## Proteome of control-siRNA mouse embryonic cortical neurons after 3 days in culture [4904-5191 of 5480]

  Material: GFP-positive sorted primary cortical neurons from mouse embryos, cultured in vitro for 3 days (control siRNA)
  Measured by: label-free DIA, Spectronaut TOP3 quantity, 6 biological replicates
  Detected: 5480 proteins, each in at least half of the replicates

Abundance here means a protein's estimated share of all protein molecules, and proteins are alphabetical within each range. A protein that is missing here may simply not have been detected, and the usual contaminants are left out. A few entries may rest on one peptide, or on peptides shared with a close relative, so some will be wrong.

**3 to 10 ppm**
Abcb8; Acox3; Acsbg1; Acsl1; Aggf1; Akr1c13; Alg9; Ankrd13a; Ankrd49; Anxa1; Arf2; Arhgap18; Arl14ep; Ascc2.
Atp1a2; Atxn3; B3galt6; B3gat3; Banp; Baz1a; Bcat2; Bhlhe22; Bltp3b; Bmpr2; Braf; C9orf72; Cacnb3; Cadm1.
Cadm2; Camk1; Camkv; Caskin1; Casp2; Casp6; Castor2; Cbfa2t3/Runx1t1; Cblb; Cep97; Chd7; Cks2; Col6a1; Commd4.
Comtd1; Coq8b; Cox16; Cpt1a; Cygb; Dcaf11; Dchs1; Ddhd1; Ddx25; Dgcr6; Dhx32; Dip2a; Dmac2l; Dnajb5.
Dner; Dph2; Dpp7; Dtd2; Dym; Dync2i2; Dync2li1; Edem3; Ehd3; Eif2d; Eif2s3y; Elovl2; Enpp4; Enpp5.
Epc2; Ephb2; Ercc2; Ercc6l; Esyt2; Etv6; Extl3; Fahd1; Fbxl20; Fbxo2; Fem1b; Fkbp9; Flad1; Foxk1.
Fstl1; Fut11; Gabrb3; Gcfc2; Gde1; Gigyf1; Gins2; Gltp; Gpatch4; Gpbp1; Gtdc1; Gtf2h1; Gtf2h4; Hdac5.
Herc4; Hif1an; Hook1; Ibtk; Ift43; Ift81; Igfbp5; Ikbkb; Incenp; Ing1; Ints2; Irs2; Itgav; Itm2c.
Kbtbd11; Kctd1; Kif22; Klf12; Klhdc10; Klhl22; Kmt2b; Kmt2d; Kntc1; Kyat3; Ldb2; Letmd1; Lhpp; Lmo4.
Lpcat3; Lpin1; Lrch3; Lrrfip1; Lrsam1; Lsm1; Ltn1; Lzts1; Macrod2; Maip1; Mak16; Man2b2; Mboat2; Med19.
Med28; Med30; Med9; Mfsd10; Mical1; Micu2; Mpped1; Mrpl30; Mrpl33; Mrps18c; Mrtfa; Mrtfb; Msh3; Mzt2.
N4bp1; Nars2; Nbn; Ndel1; Ndst1; Nectin2; Nek7; Nfic; Nfkbib; Nkiras2; Nlgn1; Nqo2; Nr2c2ap; Nrcam.
Nrxn1; Nsmce1; Ntrk3; Nup188; Ociad2; Oscp1; Pam; Paxip1; Pex13; Phf24; Phldb1; Pik3ca; Pik3r2; Pip4k2a.
Plcd1; Plod3; Pls1; Pofut1; Polr3b; Pomgnt2; Pop4; Ppp1r11; Ppp1r12b; Prc1; Prdm10; Prex1; Prkar1b; Prkcd.
Prkd3; Prmt7; Prorsd1; Prxl2b; Psmg4; Ptcd2; Ptprf; Ptprz1; Pxk; Rab3d; Rab9b; Rad51ap1; Ralgapa2; Ralyl.
Rapgef2; Rbms2; Rcan1; Rfk; Rgs12; Ring1; Rint1; Rlim; Rnf10; Rnf181; Rnf187; Rpap1; Rps27a; Rps6ka1.
Rras2; Rxrb; Sall2; Samd14; Scamp2; Scfd2; Scoc; Sec22a; Sema7a; Serpini1; Sh2b2; Sharpin; Slc1a2; Slc25a17.
Slc27a1; Slc33a1; Slc39a11; Slit1; Sowahc; Sox1; Sox21; Spart; Spc24; Srebf2; Stk11; Stk25; Stox2; Strada.
Sun1; Supt20h; Supt7l; Tab3; Taf6l; Tbc1d1; Tbk1; Tgoln1; Timeless; Tm7sf3; Tmcc2; Tmem120a; Tmem9; Tnrc18.
Trappc9; Triobp; Tsen34; Ttc27; Txndc15; Ube2a; Ube2f; Uckl1; Uevld; Vav3; Vps13a; Washc4; Wdtc1; Yaf2.
Yipf6; Zdhhc3; Zfp60; Znf24; Znf316; Znf711; Znhit6; Znrf1.